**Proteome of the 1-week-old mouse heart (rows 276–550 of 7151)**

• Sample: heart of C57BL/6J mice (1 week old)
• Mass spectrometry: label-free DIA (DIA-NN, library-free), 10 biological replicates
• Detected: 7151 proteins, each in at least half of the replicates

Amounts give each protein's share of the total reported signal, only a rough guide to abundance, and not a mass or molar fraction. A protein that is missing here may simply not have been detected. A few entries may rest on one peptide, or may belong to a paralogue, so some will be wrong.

| Rank | Symbol | Name | Share (ppm) | Detected in |
| --- | --- | --- | --- | --- |
| 276 | Cav1 | Caveolin-1 | 420 | 10/10 |
| 277 | Srp54c | Signal recognition particle 54 kDa protein | 420 | 10/10 |
| 278 | Csrp3 | Cysteine and glycine-rich protein 3 | 420 | 10/10 |
| 279 | Fxyd1 | Phospholemman | 420 | 10/10 |
| 280 | Hnrnpa1 | Heterogeneous nuclear ribonucleoprotein A1 | 420 | 10/10 |
| 281 | Pdia3 | Protein disulfide-isomerase A3 | 420 | 10/10 |
| 282 | Arf5 | ADP-ribosylation factor 5 | 420 | 10/10 |
| 283 | Arhgdia | Rho GDP-dissociation inhibitor 1 | 410 | 10/10 |
| 284 | Rps28 | Small ribosomal subunit protein eS28 | 410 | 10/10 |
| 285 | Sdhc | Succinate dehydrogenase cytochrome b560 subunit, mitochondrial | 410 | 10/10 |
| 286 | Ran | GTP-binding nuclear protein Ran | 410 | 10/10 |
| 287 | Nppa | Natriuretic peptides A | 410 | 10/10 |
| 288 | Rpl18 | Large ribosomal subunit protein eL18 | 410 | 10/10 |
| 289 | Aldh1b1 | Aldehyde dehydrogenase X, mitochondrial | 400 | 10/10 |
| 290 | Rps26 | Small ribosomal subunit protein eS26 | 400 | 10/10 |
| 291 | Hmgb1 | High mobility group protein B1 | 400 | 10/10 |
| 292 | Ndufb4 | NADH dehydrogenase [ubiquinone] 1 beta subcomplex subunit 4 | 400 | 10/10 |
| 293 | Pygb | Glycogen phosphorylase, brain form | 400 | 10/10 |
| 294 | Ndufa6 | NADH dehydrogenase [ubiquinone] 1 alpha subcomplex subunit 6 | 400 | 10/10 |
| 295 | Ndufa3 | NADH dehydrogenase [ubiquinone] 1 alpha subcomplex subunit 3 | 400 | 10/10 |
| 296 | Eef1d | Elongation factor 1-delta | 400 | 10/10 |
| 297 | Phb1 | Prohibitin 1 | 390 | 10/10 |
| 298 | Echs1 | Enoyl-CoA hydratase, mitochondrial | 390 | 10/10 |
| 299 | Rpl6 | Large ribosomal subunit protein eL6 | 390 | 10/10 |
| 300 | Sorbs2 | Sorbin and SH3 domain-containing protein 2 | 390 | 10/10 |
| 301 | Pebp1 | Phosphatidylethanolamine-binding protein 1 | 390 | 10/10 |
| 302 | Rpl35 | Large ribosomal subunit protein uL29 | 390 | 10/10 |
| 303 | Myl6 | Myosin light polypeptide 6 | 390 | 10/10 |
| 304 | Fkbp1a | Peptidyl-prolyl cis-trans isomerase FKBP1A | 380 | 10/10 |
| 305 | Rac1 | Ras-related C3 botulinum toxin substrate 1 | 380 | 10/10 |
| 306 | H2az1/H2az2 | Histone H2A.Z | 380 | 10/10 |
| 307 | Myl7 | Myosin regulatory light chain 2, atrial isoform | 380 | 10/10 |
| 308 | Naca | Nascent polypeptide-associated complex subunit alpha, muscle-specific form | 380 | 10/10 |
| 309 | Rplp0 | Large ribosomal subunit protein uL10 | 380 | 10/10 |
| 310 | Rps4x | Small ribosomal subunit protein eS4 | 370 | 10/10 |
| 311 | Srsf3 | Serine/arginine-rich splicing factor 3 | 370 | 10/10 |
| 312 | Rpl7 | Large ribosomal subunit protein uL30 | 370 | 10/10 |
| 313 | Ndufa11 | NADH dehydrogenase [ubiquinone] 1 alpha subcomplex subunit 11 | 370 | 10/10 |
| 314 | Flnc | Filamin-C | 370 | 10/10 |
| 315 | Gatd3 | Glutamine amidotransferase-like class 1 domain-containing protein 3, mitochondrial | 360 | 10/10 |
| 316 | Calu | Calumenin | 360 | 10/10 |
| 317 | Rpl34 | Large ribosomal subunit protein eL34 | 360 | 10/10 |
| 318 | Rps14 | Small ribosomal subunit protein uS11 | 360 | 10/10 |
| 319 | Rps6 | Small ribosomal subunit protein eS6 | 360 | 10/10 |
| 320 | Gdi2 | Rab GDP dissociation inhibitor beta | 360 | 10/10 |
| 321 | Banf1 | Barrier-to-autointegration factor | 350 | 10/10 |
| 322 | Rpl4 | Large ribosomal subunit protein uL4 | 350 | 10/10 |
| 323 | Lmna | Prelamin-A/C | 350 | 10/10 |
| 324 | Vcl | Vinculin | 350 | 10/10 |
| 325 | Sfpq | Splicing factor, proline- and glutamine-rich | 350 | 10/10 |
| 326 | Rpl11 | Large ribosomal subunit protein uL5 | 350 | 10/10 |
| 327 | Rtn4 | Reticulon-4 | 350 | 10/10 |
| 328 | Eef1b | Elongation factor 1-beta | 350 | 10/10 |
| 329 | Rpl7a | Large ribosomal subunit protein eL8 | 350 | 10/10 |
| 330 | Mt-Cyb | Cytochrome b | 350 | 10/10 |
| 331 | Hnrnpab | Heterogeneous nuclear ribonucleoprotein A/B | 350 | 10/10 |
| 332 | Slc25a20 | Mitochondrial carnitine/acylcarnitine carrier protein | 350 | 10/10 |
| 333 | Park7 | Parkinson disease protein 7 homolog | 350 | 10/10 |
| 334 | Pgm1 | Phosphoglucomutase-1 | 340 | 10/10 |
| 335 | Rps10 | Small ribosomal subunit protein eS10 | 340 | 10/10 |
| 336 | Sdhd | Succinate dehydrogenase [ubiquinone] cytochrome b small subunit, mitochondrial | 340 | 10/10 |
| 337 | Sptan1 | Spectrin alpha chain, non-erythrocytic 1 | 340 | 10/10 |
| 338 | Ndufa5 | NADH dehydrogenase [ubiquinone] 1 alpha subcomplex subunit 5 | 340 | 10/10 |
| 339 | Chchd3 | MICOS complex subunit Mic19 | 330 | 10/10 |
| 340 | Slc25a12 | Electrogenic aspartate/glutamate antiporter SLC25A12, mitochondrial | 330 | 10/10 |
| 341 | Gnai2 | Guanine nucleotide-binding protein G(i) subunit alpha-2 | 330 | 10/10 |
| 342 | Rps19 | Small ribosomal subunit protein eS19 | 330 | 10/10 |
| 343 | Ppib | Peptidyl-prolyl cis-trans isomerase B | 330 | 10/10 |
| 344 | Rps12 | Small ribosomal subunit protein eS12 | 330 | 10/10 |
| 345 | Lrpprc | Leucine-rich PPR motif-containing protein, mitochondrial | 330 | 10/10 |
| 346 | Apobec2 | C->U-editing enzyme APOBEC-2 | 330 | 10/10 |
| 347 | Rps2 | Small ribosomal subunit protein uS5 | 330 | 10/10 |
| 348 | Rpl3 | Large ribosomal subunit protein uL3 | 330 | 10/10 |
| 349 | P4hb | Protein disulfide-isomerase | 330 | 10/10 |
| 350 | Ywhab | 14-3-3 protein beta/alpha | 330 | 10/10 |
| 351 | Rpl8 | Large ribosomal subunit protein uL2 | 330 | 10/10 |
| 352 | Rpl26 | Large ribosomal subunit protein uL24 | 330 | 10/10 |
| 353 | Mtco1 | Cytochrome c oxidase subunit 1 | 330 | 10/10 |
| 354 | Cltc | Clathrin heavy chain 1 | 330 | 10/10 |
| 355 | Srsf2 | Serine/arginine-rich splicing factor 2 | 320 | 10/10 |
| 356 | Abracl | Costars family protein ABRACL | 320 | 10/10 |
| 357 | Akr1b1 | Aldo-keto reductase family 1 member B1 | 320 | 10/10 |
| 358 | Rps8 | Small ribosomal subunit protein eS8 | 320 | 10/10 |
| 359 | Rpl15 | Large ribosomal subunit protein eL15 | 310 | 10/10 |
| 360 | Tpt1 | Translationally-controlled tumor protein | 310 | 10/10 |
| 361 | Hnrnpf | Heterogeneous nuclear ribonucleoprotein F | 310 | 10/10 |
| 362 | Hnrnpm | Heterogeneous nuclear ribonucleoprotein M | 310 | 10/10 |
| 363 | Rpl13a | Large ribosomal subunit protein uL13 | 310 | 10/10 |
| 364 | Rps27 | Small ribosomal subunit protein eS27 | 310 | 10/10 |
| 365 | Wdr1 | WD repeat-containing protein 1 | 310 | 10/10 |
| 366 | Prkar1a | cAMP-dependent protein kinase type I-alpha regulatory subunit | 310 | 10/10 |
| 367 | Ttr | Transthyretin | 310 | 10/10 |
| 368 | Ddx3x | ATP-dependent RNA helicase DDX3X | 310 | 10/10 |
| 369 | Pcbp1 | Poly(rC)-binding protein 1 | 310 | 10/10 |
| 370 | Hsp90aa1 | Heat shock protein HSP 90-alpha | 300 | 10/10 |
| 371 | Ptpro | Receptor-type tyrosine-protein phosphatase O | 300 | 10/10 |
| 372 | Myoz2 | Myozenin-2 | 300 | 10/10 |
| 373 | Eef1g | Elongation factor 1-gamma | 300 | 10/10 |
| 374 | Cavin2 | Caveolae-associated protein 2 | 300 | 10/10 |
| 375 | Hsd17b10 | 3-hydroxyacyl-CoA dehydrogenase type-2 | 300 | 10/10 |
| 376 | Pdlim5 | PDZ and LIM domain protein 5 | 300 | 10/10 |
| 377 | Myom1 | Myomesin-1 | 300 | 10/10 |
| 378 | Idh1 | Isocitrate dehydrogenase [NADP] cytoplasmic | 300 | 10/10 |
| 379 | Samm50 | Sorting and assembly machinery component 50 homolog | 300 | 10/10 |
| 380 | Rpl32 | Large ribosomal subunit protein eL32 | 300 | 10/10 |
| 381 | Lmnb1 | Lamin-B1 | 300 | 10/10 |
| 382 | Gnb2 | Guanine nucleotide-binding protein G(I)/G(S)/G(T) subunit beta-2 | 300 | 10/10 |
| 383 | Chchd2 | Coiled-coil-helix-coiled-coil-helix domain-containing protein 2 | 300 | 10/10 |
| 384 | Tmpo | Lamina-associated polypeptide 2, isoforms alpha/zeta | 300 | 10/10 |
| 385 | Rps11 | Small ribosomal subunit protein uS17 | 290 | 10/10 |
| 386 | Ppp2ca | Serine/threonine-protein phosphatase 2A catalytic subunit alpha isoform | 290 | 10/10 |
| 387 | Ptges3 | Prostaglandin E synthase 3 | 290 | 10/10 |
| 388 | Ddx39b | Spliceosome RNA helicase Ddx39b | 290 | 10/10 |
| 389 | Gsta4 | Glutathione S-transferase A4 | 290 | 10/10 |
| 390 | Cdc42 | Cell division control protein 42 homolog | 290 | 10/10 |
| 391 | Gstm2 | Glutathione S-transferase Mu 2 | 290 | 10/10 |
| 392 | Pfkp | ATP-dependent 6-phosphofructokinase, platelet type | 290 | 10/10 |
| 393 | Rpl9 | Large ribosomal subunit protein uL6 | 280 | 10/10 |
| 394 | Rab11b | Ras-related protein Rab-11B | 280 | 10/10 |
| 395 | Rab14 | Ras-related protein Rab-14 | 280 | 10/10 |
| 396 | Ndufab1 | Acyl carrier protein, mitochondrial | 280 | 10/10 |
| 397 | Rpl23 | Large ribosomal subunit protein uL14 | 280 | 10/10 |
| 398 | Prdx6 | Peroxiredoxin-6 | 280 | 10/10 |
| 399 | Ehd2 | EH domain-containing protein 2 | 280 | 10/10 |
| 400 | Gstp1 | Glutathione S-transferase P 1 | 280 | 10/10 |
| 401 | Hsdl2 | Hydroxysteroid dehydrogenase-like protein 2 | 280 | 10/10 |
| 402 | Hnrnph1 | Heterogeneous nuclear ribonucleoprotein H | 280 | 10/10 |
| 403 | Psap | Prosaposin | 280 | 10/10 |
| 404 | Rbm3 | RNA-binding protein 3 | 280 | 10/10 |
| 405 | Gyg1 | Glycogenin-1 | 280 | 10/10 |
| 406 | Ppp2r1a | Serine/threonine-protein phosphatase 2A 65 kDa regulatory subunit A alpha isoform | 280 | 10/10 |
| 407 | H1-1 | Histone H1.1 | 270 | 10/10 |
| 408 | Npm1 | Nucleophosmin | 270 | 10/10 |
| 409 | Ppp1ca | Serine/threonine-protein phosphatase PP1-alpha catalytic subunit | 270 | 10/10 |
| 410 | Sptbn1 | Spectrin beta chain, non-erythrocytic 1 | 270 | 10/10 |
| 411 | Mpc1 | Mitochondrial pyruvate carrier 1 | 270 | 10/10 |
| 412 | Pafah1b3 | Platelet-activating factor acetylhydrolase IB subunit alpha1 | 270 | 10/10 |
| 413 | Serpinb6b | NK13 | 270 | 10/10 |
| 414 | Fus | RNA-binding protein FUS | 270 | 10/10 |
| 415 | Crat | Carnitine O-acetyltransferase | 270 | 10/10 |
| 416 | Psma1 | Proteasome subunit alpha type-1 | 270 | 10/10 |
| 417 | Ptprz1 | Receptor-type tyrosine-protein phosphatase zeta | 270 | 6/10 |
| 418 | Ndrg2 | Protein NDRG2 | 270 | 10/10 |
| 419 | Fkbp3 | Peptidyl-prolyl cis-trans isomerase FKBP3 | 270 | 10/10 |
| 420 | Rpl23a | Large ribosomal subunit protein uL23 | 270 | 10/10 |
| 421 | Rpl19 | Large ribosomal subunit protein eL19 | 260 | 10/10 |
| 422 | Hnrnpc | Heterogeneous nuclear ribonucleoproteins C1/C2 | 260 | 10/10 |
| 423 | Hnrnpd | Heterogeneous nuclear ribonucleoprotein D0 | 260 | 10/10 |
| 424 | Rab1a | Ras-related protein Rab-1A | 260 | 10/10 |
| 425 | Rap1b | Ras-related protein Rap-1b | 260 | 10/10 |
| 426 | Rps5 | Small ribosomal subunit protein uS7 | 260 | 10/10 |
| 427 | Dpysl3 | Dihydropyrimidinase-related protein 3 | 260 | 10/10 |
| 428 | Crip1 | Cysteine-rich protein 1 | 260 | 10/10 |
| 429 | Smyd1 | Histone-lysine N-methyltransferase Smyd1 | 260 | 10/10 |
| 430 | Rpl17 | Large ribosomal subunit protein uL22 | 260 | 10/10 |
| 431 | Hspb6 | Heat shock protein beta-6 | 260 | 10/10 |
| 432 | Rpl36 | Large ribosomal subunit protein eL36 | 260 | 10/10 |
| 433 | Hspg2 | Basement membrane-specific heparan sulfate proteoglycan core protein | 260 | 10/10 |
| 434 | Srsf6 | Serine/arginine-rich splicing factor 6 | 260 | 10/10 |
| 435 | Col4a2 | Collagen alpha-2(IV) chain | 260 | 10/10 |
| 436 | Bsg | Basigin | 260 | 10/10 |
| 437 | Ddx5 | Probable ATP-dependent RNA helicase DDX5 | 260 | 10/10 |
| 438 | Dync1h1 | Cytoplasmic dynein 1 heavy chain 1 | 260 | 10/10 |
| 439 | Flna | Filamin-A | 260 | 10/10 |
| 440 | Hopx | Homeodomain-only protein | 250 | 10/10 |
| 441 | Rps29 | Small ribosomal subunit protein uS14 | 250 | 10/10 |
| 442 | Rtl5 | Retrotransposon Gag-like protein 5 | 250 | 9/10 |
| 443 | Clic1 | Chloride intracellular channel protein 1 | 250 | 10/10 |
| 444 | Nid1 | Nidogen-1 | 250 | 10/10 |
| 445 | Rpl28 | Large ribosomal subunit protein eL28 | 250 | 10/10 |
| 446 | Atp12a | Potassium-transporting ATPase alpha chain 2 | 250 | 9/10 |
| 447 | Fam162a | Protein FAM162A | 250 | 10/10 |
| 448 | Rpl18a | Large ribosomal subunit protein eL20 | 250 | 10/10 |
| 449 | Neb | Nebulin | 250 | 10/10 |
| 450 | Aldh2 | Aldehyde dehydrogenase, mitochondrial | 250 | 10/10 |
| 451 | Rpl21 | Large ribosomal subunit protein eL21 | 240 | 10/10 |
| 452 | Mtnd1 | NADH-ubiquinone oxidoreductase chain 1 | 240 | 10/10 |
| 453 | Synpo2l | Synaptopodin 2-like protein | 240 | 10/10 |
| 454 | Hspb7 | Heat shock protein beta-7 | 240 | 10/10 |
| 455 | Cpt2 | Carnitine O-palmitoyltransferase 2, mitochondrial | 240 | 10/10 |
| 456 | Tomm22 | Mitochondrial import receptor subunit TOM22 homolog | 240 | 10/10 |
| 457 | Rps17 | Small ribosomal subunit protein eS17 | 240 | 10/10 |
| 458 | Dpysl2 | Dihydropyrimidinase-related protein 2 | 230 | 10/10 |
| 459 | Dnttip2 | Deoxynucleotidyltransferase terminal-interacting protein 2 | 230 | 10/10 |
| 460 | Lmo7 | LIM domain only 7 | 230 | 10/10 |
| 461 | Ctnna1 | Catenin alpha-1 | 230 | 10/10 |
| 462 | Atox1 | Copper transport protein ATOX1 | 230 | 10/10 |
| 463 | Itgb1 | Integrin beta-1 | 230 | 10/10 |
| 464 | Apoo | MICOS complex subunit Mic26 | 230 | 10/10 |
| 465 | Gmpr | GMP reductase 1 | 230 | 10/10 |
| 466 | Ncl | Nucleolin | 230 | 10/10 |
| 467 | Ube2v2 | Ubiquitin-conjugating enzyme E2 variant 2 | 230 | 10/10 |
| 468 | Serpina1d | Alpha-1-antitrypsin 1-4 | 230 | 10/10 |
| 469 | Reep5 | Receptor expression-enhancing protein 5 | 230 | 10/10 |
| 470 | Pcbp2 | Poly(rC)-binding protein 2 | 230 | 10/10 |
| 471 | Uba1 | Ubiquitin-like modifier-activating enzyme 1 | 220 | 10/10 |
| 472 | Mpc2 | Mitochondrial pyruvate carrier 2 | 220 | 10/10 |
| 473 | Cisd1 | CDGSH iron-sulfur domain-containing protein 1 | 220 | 10/10 |
| 474 | Ube2n | Ubiquitin-conjugating enzyme E2 N | 220 | 10/10 |
| 475 | Hmgb2 | High mobility group protein B2 | 220 | 10/10 |
| 476 | Ptms | Parathymosin | 220 | 10/10 |
| 477 | Ptma | Prothymosin alpha | 220 | 10/10 |
| 478 | Trim55 | Tripartite motif-containing 55 | 220 | 10/10 |
| 479 | Myl12b | Myosin regulatory light chain 12B | 220 | 10/10 |
| 480 | Capza2 | F-actin-capping protein subunit alpha-2 | 220 | 10/10 |
| 481 | Myl9 | Myosin regulatory light polypeptide 9 | 220 | 10/10 |
| 482 | Obscn | Obscurin | 220 | 10/10 |
| 483 | Sar1b | Small COPII coat GTPase SAR1B | 210 | 10/10 |
| 484 | Snrpb | Small nuclear ribonucleoprotein-associated protein B | 210 | 10/10 |
| 485 | Tpm3 | Tropomyosin alpha-3 chain | 210 | 10/10 |
| 486 | Coq9 | Ubiquinone biosynthesis protein COQ9, mitochondrial | 210 | 10/10 |
| 487 | Col1a1 | Collagen alpha-1(I) chain | 210 | 10/10 |
| 488 | Ephx2 | Bifunctional epoxide hydrolase 2 | 210 | 10/10 |
| 489 | Cct3 | T-complex protein 1 subunit gamma | 210 | 10/10 |
| 490 | Aifm1 | Apoptosis-inducing factor 1, mitochondrial | 210 | 10/10 |
| 491 | Adprhl1 | Inactive ADP-ribosyltransferase ARH2 | 210 | 10/10 |
| 492 | Srsf1 | Serine/arginine-rich splicing factor 1 | 210 | 10/10 |
| 493 | mt-Nd3 | NADH-ubiquinone oxidoreductase chain 3 | 210 | 10/10 |
| 494 | Psme1 | Proteasome activator complex subunit 1 | 210 | 10/10 |
| 495 | Rpl5 | Large ribosomal subunit protein uL18 | 210 | 10/10 |
| 496 | Ndufa1 | NADH dehydrogenase [ubiquinone] 1 alpha subcomplex subunit 1 | 210 | 8/10 |
| 497 | Rpl31 | Large ribosomal subunit protein eL31 | 210 | 10/10 |
| 498 | Esd | S-formylglutathione hydrolase | 210 | 10/10 |
| 499 | Lamc1 | Laminin subunit gamma-1 | 210 | 10/10 |
| 500 | Oat | Ornithine aminotransferase, mitochondrial | 210 | 10/10 |
| 501 | Micos10 | MICOS complex subunit Mic10 | 210 | 10/10 |
| 502 | Nedd8 | Ubiquitin-like protein NEDD8 | 210 | 10/10 |
| 503 | Rpl24 | Large ribosomal subunit protein eL24 | 210 | 10/10 |
| 504 | Nek5 | Serine/threonine-protein kinase Nek5 | 210 | 10/10 |
| 505 | Pdia6 | Protein disulfide-isomerase A6 | 210 | 10/10 |
| 506 | Ryr2 | Ryanodine receptor 2 | 200 | 10/10 |
| 507 | Slc25a13 | Electrogenic aspartate/glutamate antiporter SLC25A13, mitochondrial | 200 | 10/10 |
| 508 | Snrpe | Small nuclear ribonucleoprotein E | 200 | 10/10 |
| 509 | Lamb1 | Laminin subunit beta-1 | 200 | 10/10 |
| 510 | S100a11 | Protein S100-A11 | 200 | 10/10 |
| 511 | Mrpl12 | Large ribosomal subunit protein bL12m | 200 | 10/10 |
| 512 | Rpl29 | Large ribosomal subunit protein eL29 | 200 | 10/10 |
| 513 | Taldo1 | Transaldolase | 200 | 10/10 |
| 514 | Rpl36a | Large ribosomal subunit protein eL42 | 200 | 10/10 |
| 515 | Psma6 | Proteasome subunit alpha type-6 | 200 | 10/10 |
| 516 | Map4 | Microtubule-associated protein 4 | 200 | 10/10 |
| 517 | Actn1 | Alpha-actinin-1 | 200 | 10/10 |
| 518 | Psma4 | Proteasome subunit alpha type-4 | 190 | 10/10 |
| 519 | Psmb2 | Proteasome subunit beta type-2 | 190 | 10/10 |
| 520 | Pa2g4 | Proliferation-associated protein 2G4 | 190 | 10/10 |
| 521 | Hnrnpl | Heterogeneous nuclear ribonucleoprotein L | 190 | 10/10 |
| 522 | Syncrip | Heterogeneous nuclear ribonucleoprotein Q | 190 | 10/10 |
| 523 | Dynll2 | Dynein light chain 2, cytoplasmic | 190 | 10/10 |
| 524 | Stip1 | Stress-induced-phosphoprotein 1 | 190 | 10/10 |
| 525 | Tomm20 | Mitochondrial import receptor subunit TOM20 homolog | 190 | 10/10 |
| 526 | Timm13 | Mitochondrial import inner membrane translocase subunit Tim13 | 190 | 10/10 |
| 527 | Fbn1 | Fibrillin-1 | 190 | 10/10 |
| 528 | Psmd2 | 26S proteasome non-ATPase regulatory subunit 2 | 190 | 10/10 |
| 529 | Ppif | Peptidyl-prolyl cis-trans isomerase F, mitochondrial | 190 | 10/10 |
| 530 | Psip1 | PC4 and SFRS1-interacting protein | 190 | 10/10 |
| 531 | Ivd | Isovaleryl-CoA dehydrogenase, mitochondrial | 190 | 10/10 |
| 532 | Mrpl11 | Large ribosomal subunit protein uL11m | 190 | 10/10 |
| 533 | Mylk3 | Myosin light chain kinase 3 | 190 | 10/10 |
| 534 | Grpel1 | GrpE protein homolog 1, mitochondrial | 180 | 10/10 |
| 535 | Slc8a1 | Sodium/calcium exchanger 1 | 180 | 10/10 |
| 536 | Anp32b | Acidic leucine-rich nuclear phosphoprotein 32 family member B | 180 | 10/10 |
| 537 | Psmc1 | 26S proteasome regulatory subunit 4 | 180 | 10/10 |
| 538 | Rps23 | Small ribosomal subunit protein uS12 | 180 | 10/10 |
| 539 | Akr1e2 | 1,5-anhydro-D-fructose reductase | 180 | 10/10 |
| 540 | Canx | Calnexin | 180 | 10/10 |
| 541 | Arpc4 | Actin-related protein 2/3 complex subunit 4 | 180 | 10/10 |
| 542 | Dsp | Desmoplakin | 180 | 10/10 |
| 543 | Aldh6a1 | Methylmalonate-semialdehyde/malonate-semialdehyde dehydrogenase [acylating], mitochondrial | 180 | 10/10 |
| 544 | Mtnd4 | NADH-ubiquinone oxidoreductase chain 4 | 180 | 10/10 |
| 545 | Pdlim1 | PDZ and LIM domain protein 1 | 180 | 10/10 |
| 546 | Rpl38 | Large ribosomal subunit protein eL38 | 180 | 10/10 |
| 547 | Mtatp8 | ATP synthase F(0) complex subunit 8 | 180 | 10/10 |
| 548 | Actr2 | Actin-related protein 2 | 180 | 10/10 |
| 549 | Glud1 | Glutamate dehydrogenase 1, mitochondrial | 180 | 10/10 |
| 550 | Glyctk | Glycerate kinase | 180 | 10/10 |